## XP_001925937.3 – 26S proteasome non-ATPase regulatory subunit 1 in Sus scrofa

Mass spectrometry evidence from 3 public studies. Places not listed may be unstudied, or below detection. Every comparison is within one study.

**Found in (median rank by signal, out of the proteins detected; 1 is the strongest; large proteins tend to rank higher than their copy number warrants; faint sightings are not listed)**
- muscle satellite cells | rank 670 of 2700 (1 study)
- skeletal muscle (thigh) | rank 670 of 1700 (1 study)
- skeletal muscle (upper arm) | rank 760 of 1600 (1 study)
- heart | rank 810 of 1700 (1 study)
- skeletal muscle | rank 940 of 1800 (2 studies, 690 to 1200)